== Long-chain-fatty-acid--CoA ligase (Acsl1) in Mesocricetus auratus [A0A1U7Q7H6] ==

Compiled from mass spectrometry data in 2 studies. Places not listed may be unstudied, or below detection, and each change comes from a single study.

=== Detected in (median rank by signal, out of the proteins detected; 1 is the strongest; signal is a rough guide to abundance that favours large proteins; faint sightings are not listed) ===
* BHK-21 cells	#530 of 7000 (1 study)
* inferior colliculus	#960 of 5000 (1 study)

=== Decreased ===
* 4 °C cold exposure vs 37 °C — hamster BHK-21 fibroblast cells — 1.3x (n=4)